**Mus musculus Hcn3, Potassium/sodium hyperpolarization-activated cyclic nucleotide-gated channel 3 [O88705]**

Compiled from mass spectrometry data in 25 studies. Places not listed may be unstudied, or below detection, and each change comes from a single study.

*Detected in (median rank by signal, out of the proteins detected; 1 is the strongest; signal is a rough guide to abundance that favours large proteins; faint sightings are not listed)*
nucleus accumbens: rank 920 of 5400 (1 study)
hippocampus: rank 3100 of 7000 (4 studies, 660 to 5000)
thalamus: rank 3500 of 8800 (1 study)
retina: rank 3500 of 7500 (2 studies, 2300 to 4700)
hypothalamus: rank 3800 of 7100 (2 studies)
embryonic stem cells: rank 3900 of 7200 (1 study)
cortex: rank 3800 of 6700 (1 study)
striatum: rank 4400 of 7800 (3 studies, 4100 to 4500)
cerebral cortex: rank 4400 of 7900 (2 studies, 3000 to 5900)
primary neurons: rank 4800 of 9200 (1 study)
brain: rank 4700 of 7600 (5 studies, 3900 to 4800)
hippocampal neurons: rank 5300 of 8000 (1 study)

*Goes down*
corpus callosum of mice; lysolecithin lesion at 14 dpi vs no injection: 1.5× (n=5)

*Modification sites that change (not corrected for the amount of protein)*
S551 phosphorylation (O88705): cultured hippocampal neurons from mouse embryos (DIV21); high KCl (56 mM, 5 min) vs low KCl (5.6 mM, 5 min): 1.4× higher (n=4)
S687 phosphorylation (O88705): hippocampus of adult male C57BL/6N mice; pilocarpine-induced status epilepticus vs mock treatment, both 24 h after, diazepam given to both: 1.4× lower (n=4)